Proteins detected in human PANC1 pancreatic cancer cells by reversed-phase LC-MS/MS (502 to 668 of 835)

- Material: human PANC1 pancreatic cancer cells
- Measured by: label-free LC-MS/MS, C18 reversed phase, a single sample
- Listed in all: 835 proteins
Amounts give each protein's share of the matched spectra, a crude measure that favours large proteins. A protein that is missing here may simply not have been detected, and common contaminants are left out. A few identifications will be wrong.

502. L1CAM (Neural cell adhesion molecule L1) [P32004]: 0.056%
503. COL18A1 (Collagen alpha-1(XVIII) chain) [P39060]: 0.056%
504. MTREX (Exosome RNA helicase MTR4) [P42285]: 0.056%
505. PSMD1 (26S proteasome non-ATPase regulatory subunit 1) [Q99460]: 0.056%
506. MBOAT7 (Membrane-bound acylglycerophosphatidylinositol O-acyltransferase MBOAT7) [Q96N66]: 0.056%
507. MRPS27 (Small ribosomal subunit protein mS27) [Q92552]: 0.056%
508. MTDH (Protein LYRIC) [Q86UE4]: 0.056%
509. PCBP2 (Poly(rC)-binding protein 2) [Q15366]: 0.056%
510. SMC1A (Structural maintenance of chromosomes protein 1A) [Q14683]: 0.056%
511. HNRNPA0 (Heterogeneous nuclear ribonucleoprotein A0) [Q13151]: 0.056%
512. SLC25A11 (Mitochondrial 2-oxoglutarate/malate carrier protein) [Q02978]: 0.056%
513. HDLBP (Vigilin) [Q00341]: 0.056%
514. BASP1 (Brain acid soluble protein 1) [P80723]: 0.056%
515. RPS14 (Small ribosomal subunit protein uS11) [P62263]: 0.056%
516. ARF3/ARF1 (ADP-ribosylation factor 3) [P61204]: 0.056%
517. MYL6 (Myosin light polypeptide 6) [P60660]: 0.056%
518. TMED10 (Transmembrane emp24 domain-containing protein 10) [P49755]: 0.056%
519. RPL28 (Large ribosomal subunit protein eL28) [P46779]: 0.056%
520. TSFM (Elongation factor Ts, mitochondrial) [P43897]: 0.056%
521. SLC4A7 (Sodium bicarbonate cotransporter 3) [Q9Y6M7]: 0.047%
522. SAMM50 (Sorting and assembly machinery component 50 homolog) [Q9Y512]: 0.047%
523. GSTK1 (Glutathione S-transferase kappa 1) [Q9Y2Q3]: 0.047%
524. NDUFA13 (NADH dehydrogenase [ubiquinone] 1 alpha subcomplex subunit 13) [Q9P0J0]: 0.047%
525. TOMM22 (Mitochondrial import receptor subunit TOM22 homolog) [Q9NS69]: 0.047%
526. GRPEL1 (GrpE protein homolog 1, mitochondrial) [Q9HAV7]: 0.047%
527. HTATSF1 (17S U2 SnRNP complex component HTATSF1) [O43719]: 0.047%
528. HLA-C (HLA class I histocompatibility antigen, C alpha chain) [P10321]: 0.047%
529. YWHAG (14-3-3 protein gamma) [P61981]: 0.047%
530. RPL38 (Large ribosomal subunit protein eL38) [P63173]: 0.047%
531. BANF1 (Barrier-to-autointegration factor) [O75531]: 0.047%
532. IPO7 (Importin-7) [O95373]: 0.047%
533. RPF2 (Ribosome production factor 2 homolog) [Q9H7B2]: 0.047%
534. SURF4 (Surfeit locus protein 4) [O15260]: 0.047%
535. DDB1 (DNA damage-binding protein 1) [Q16531]: 0.047%
536. TBL2 (Transducin beta-like protein 2) [Q9Y4P3]: 0.047%
537. SAR1A (Small COPII coat GTPase SAR1A) [Q9NR31]: 0.047%
538. ISOC2 (Isochorismatase domain-containing protein 2) [Q96AB3]: 0.047%
539. NME3 (Nucleoside diphosphate kinase 3) [Q13232]: 0.047%
540. SRSF2 (Serine/arginine-rich splicing factor 2) [Q01130]: 0.047%
541. RPL30 (Large ribosomal subunit protein eL30) [P62888]: 0.047%
542. B2M (Beta-2-microglobulin) [P61769]: 0.047%
543. ATP6V0D1 (V-type proton ATPase subunit d 1) [P61421]: 0.047%
544. RPL27 (Large ribosomal subunit protein eL27) [P61353]: 0.047%
545. SUCLG1 (Succinate--CoA ligase [ADP/GDP-forming] subunit alpha, mitochondrial) [P53597]: 0.047%
546. SLC25A1 (Tricarboxylate transport protein, mitochondrial) [P53007]: 0.047%
547. RPL21 (Large ribosomal subunit protein eL21) [P46778]: 0.047%
548. SRP14 (Signal recognition particle 14 kDa protein) [P37108]: 0.047%
549. PSMB4 (Proteasome subunit beta type-4) [P28070]: 0.047%
550. RPL35A (Large ribosomal subunit protein eL33) [P18077]: 0.047%
551. AGR2 (Anterior gradient protein 2 homolog) [O95994]: 0.047%
552. MRPL44 (Large ribosomal subunit protein mL44) [Q9H9J2]: 0.047%
553. ACTN1 (Alpha-actinin-1) [P12814]: 0.047%
554. UTP14A (U3 small nucleolar RNA-associated protein 14 homolog A) [Q9BVJ6]: 0.047%
555. TPM3 (Tropomyosin alpha-3 chain) [P06753]: 0.047%
556. RPS19 (Small ribosomal subunit protein eS19) [P39019]: 0.047%
557. TAGLN2 (Transgelin-2) [P37802]: 0.047%
558. RPL13 (Large ribosomal subunit protein eL13) [P26373]: 0.047%
559. SDHB (Succinate dehydrogenase [ubiquinone] iron-sulfur subunit, mitochondrial) [P21912]: 0.047%
560. RAB6A (Ras-related protein Rab-6A) [P20340]: 0.047%
561. PGAM1 (Phosphoglycerate mutase 1) [P18669]: 0.047%
562. U2AF1 (Splicing factor U2AF 35 kDa subunit) [Q01081]: 0.047%
563. CLTA (Clathrin light chain A) [P09496]: 0.047%
564. SNRNP70 (U1 small nuclear ribonucleoprotein 70 kDa) [P08621]: 0.047%
565. SSB (Lupus La protein) [P05455]: 0.047%
566. NDUFV1 (NADH dehydrogenase [ubiquinone] flavoprotein 1, mitochondrial) [P49821]: 0.047%
567. TOMM40 (Mitochondrial import receptor subunit TOM40 homolog) [O96008]: 0.047%
568. FADS2 (Acyl-CoA 6-desaturase) [O95864]: 0.047%
569. ATP5PD (ATP synthase peripheral stalk subunit d, mitochondrial) [O75947]: 0.047%
570. PLOD3 (Multifunctional procollagen lysine hydroxylase and glycosyltransferase LH3) [O60568]: 0.047%
571. PSMA7 (Proteasome subunit alpha type-7) [O14818]: 0.047%
572. EBNA1BP2 (Probable rRNA-processing protein EBP2) [Q99848]: 0.047%
573. TPP1 (Tripeptidyl-peptidase 1) [O14773]: 0.047%
574. PES1 (Pescadillo homolog) [O00541]: 0.047%
575. H2AZ1/H2AZ2 (Histone H2A.Z) [P0C0S5]: 0.047%
576. RANGAP1 (Ran GTPase-activating protein 1) [P46060]: 0.047%
577. ANXA5 (Annexin A5) [P08758]: 0.047%
578. HCCS (Holocytochrome c-type synthase) [P53701]: 0.047%
579. SRSF3 (Serine/arginine-rich splicing factor 3) [P84103]: 0.047%
580. CCDC47 (PAT complex subunit CCDC47) [Q96A33]: 0.047%
581. BRIX1 (Ribosome biogenesis protein BRX1 homolog) [Q8TDN6]: 0.047%
582. SCCPDH (Saccharopine dehydrogenase-like oxidoreductase) [Q8NBX0]: 0.047%
583. RAB5B (Ras-related protein Rab-5B) [P61020]: 0.047%
584. PABPN1 (Polyadenylate-binding protein 2) [Q86U42]: 0.047%
585. GALNT7 (N-acetylgalactosaminyltransferase 7) [Q86SF2]: 0.047%
586. TOR1AIP1 (Torsin-1A-interacting protein 1) [Q5JTV8]: 0.047%
587. AGK (Acylglycerol kinase, mitochondrial) [Q53H12]: 0.047%
588. ELAVL1 (ELAV-like protein 1) [Q15717]: 0.047%
589. MLEC (Malectin) [Q14165]: 0.047%
590. EIF4A1 (Eukaryotic initiation factor 4A-I) [P60842]: 0.047%
591. RHOG (Rho-related GTP-binding protein RhoG) [P84095]: 0.047%
592. PSMC6 (26S proteasome regulatory subunit 10B) [P62333]: 0.047%
593. RPS15A (Small ribosomal subunit protein uS8) [P62244]: 0.047%
594. MRPS22 (Small ribosomal subunit protein mS22) [P82650]: 0.047%
595. SEC11A (Signal peptidase complex catalytic subunit SEC11A) [P67812]: 0.047%
596. YBX1 (Y-box-binding protein 1) [P67809]: 0.047%
597. TRA2B (Transformer-2 protein homolog beta) [P62995]: 0.047%
598. MRPS9 (Small ribosomal subunit protein uS9m) [P82933]: 0.047%
599. RPS16 (Small ribosomal subunit protein uS9) [P62249]: 0.047%
600. DNAJB11 (DnaJ homolog subfamily B member 11) [Q9UBS4]: 0.037%
601. SEPTIN9 (Septin-9) [Q9UHD8]: 0.037%
602. PTRH2 (Peptidyl-tRNA hydrolase 2, mitochondrial) [Q9Y3E5]: 0.037%
603. RAB21 (Ras-related protein Rab-21) [Q9UL25]: 0.037%
604. CORO1C (Coronin-1C) [Q9ULV4]: 0.037%
605. ARL8B (ADP-ribosylation factor-like protein 8B) [Q9NVJ2]: 0.037%
606. NDUFB9 (NADH dehydrogenase [ubiquinone] 1 beta subcomplex subunit 9) [Q9Y6M9]: 0.037%
607. PRPF31 (U4/U6 small nuclear ribonucleoprotein Prp31) [Q8WWY3]: 0.037%
608. GAR1 (H/ACA ribonucleoprotein complex subunit 1) [Q9NY12]: 0.037%
609. PNN (Pinin) [Q9H307]: 0.037%
610. DNAJC11 (DnaJ homolog subfamily C member 11) [Q9NVH1]: 0.037%
611. SACM1L (Phosphatidylinositol-3-phosphatase SAC1) [Q9NTJ5]: 0.037%
612. MCCC2 (Methylcrotonoyl-CoA carboxylase beta chain, mitochondrial) [Q9HCC0]: 0.037%
613. PPA2 (Inorganic pyrophosphatase 2, mitochondrial) [Q9H2U2]: 0.037%
614. PRMT1 (Protein arginine N-methyltransferase 1) [Q99873]: 0.037%
615. ERO1A (ERO1-like protein alpha) [Q96HE7]: 0.037%
616. CERS2 (Ceramide synthase 2) [Q96G23]: 0.037%
617. AP2M1 (AP-2 complex subunit mu) [Q96CW1]: 0.037%
618. RAB1B (Ras-related protein Rab-1B) [Q9H0U4]: 0.037%
619. DDX27 (Probable ATP-dependent RNA helicase DDX27) [Q96GQ7]: 0.037%
620. SNRPGP15/SNRPG (Putative small nuclear ribonucleoprotein G-like protein 15) [A8MWD9]: 0.037%
621. SCAMP3 (Secretory carrier-associated membrane protein 3) [O14828]: 0.037%
622. STX7 (Syntaxin-7) [O15400]: 0.037%
623. IFITM3 (Interferon-induced transmembrane protein 3) [Q01628]: 0.037%
624. SCD (Stearoyl-CoA desaturase) [O00767]: 0.037%
625. CAPZA1 (F-actin-capping protein subunit alpha-1) [P52907]: 0.037%
626. VAPB (Vesicle-associated membrane protein-associated protein B/C) [O95292]: 0.037%
627. ATAD3B (ATPase family AAA domain-containing protein 3B) [Q5T9A4]: 0.037%
628. H3-3A (Histone H3.3) [P84243]: 0.037%
629. TLN1 (Talin-1) [Q9Y490]: 0.037%
630. MRPS7 (Small ribosomal subunit protein uS7m) [Q9Y2R9]: 0.037%
631. TM9SF3 (Transmembrane 9 superfamily member 3) [Q9HD45]: 0.037%
632. API5 (Apoptosis inhibitor 5) [Q9BZZ5]: 0.037%
633. MRPS31 (Small ribosomal subunit protein mS31) [Q92665]: 0.037%
634. SF1 (Splicing factor 1) [Q15637]: 0.037%
635. SRSF11 (Serine/arginine-rich splicing factor 11) [Q05519]: 0.037%
636. SARNP (SAP domain-containing ribonucleoprotein) [P82979]: 0.037%
637. RPS15 (Small ribosomal subunit protein uS19) [P62841]: 0.037%
638. RPL37A (Large ribosomal subunit protein eL43) [P61513]: 0.037%
639. S100A10 (Protein S100-A10) [P60903]: 0.037%
640. RPS12 (Small ribosomal subunit protein eS12) [P25398]: 0.037%
641. RPS17 (Small ribosomal subunit protein eS17) [P08708]: 0.037%
642. TNPO1 (Transportin-1) [Q92973]: 0.037%
643. U2SURP (U2 snRNP-associated SURP motif-containing protein) [O15042]: 0.037%
644. HM13 (Signal peptide peptidase) [Q8TCT9]: 0.037%
645. CRTAP (Cartilage-associated protein) [O75718]: 0.037%
646. SMARCA1 (SWI/SNF-related matrix-associated actin-dependent regulator of chromatin subfamily A member 1) [P28370]: 0.037%
647. PSMC3 (26S proteasome regulatory subunit 6A) [P17980]: 0.037%
648. UBTF (Nucleolar transcription factor 1) [P17480]: 0.037%
649. LAMP2 (Lysosome-associated membrane glycoprotein 2) [P13473]: 0.037%
650. PYGB (Glycogen phosphorylase, brain form) [P11216]: 0.037%
651. EPRS1 (Bifunctional glutamate/proline--tRNA ligase) [P07814]: 0.037%
652. GSN (Gelsolin) [P06396]: 0.037%
653. BAG2 (BAG family molecular chaperone regulator 2) [O95816]: 0.037%
654. NDUFA10 (NADH dehydrogenase [ubiquinone] 1 alpha subcomplex subunit 10, mitochondrial) [O95299]: 0.037%
655. PRPF40A (Pre-mRNA-processing factor 40 homolog A) [O75400]: 0.037%
656. MCM7 (DNA replication licensing factor MCM7) [P33993]: 0.037%
657. NIPSNAP2 (Protein NipSnap homolog 2) [O75323]: 0.037%
658. HNRNPH2 (Heterogeneous nuclear ribonucleoprotein H2) [P55795]: 0.037%
659. SNRPB2 (U2 small nuclear ribonucleoprotein B'') [P08579]: 0.037%
660. STT3B (Dolichyl-diphosphooligosaccharide--protein glycosyltransferase subunit STT3B) [Q8TCJ2]: 0.037%
661. HSPH1 (Heat shock protein 105 kDa) [Q92598]: 0.037%
662. PDHX (Pyruvate dehydrogenase protein X component, mitochondrial) [O00330]: 0.037%
663. MYL12B/MYL12A (Myosin regulatory light chain 12B) [O14950]: 0.037%
664. PSMD3 (26S proteasome non-ATPase regulatory subunit 3) [O43242]: 0.037%
665. SRRM1 (Serine/arginine repetitive matrix protein 1) [Q8IYB3]: 0.037%
666. MCM5 (DNA replication licensing factor MCM5) [P33992]: 0.037%
667. RPL35 (Large ribosomal subunit protein uL29) [P42766]: 0.037%
668. RPS27 (Small ribosomal subunit protein eS27) [P42677]: 0.037%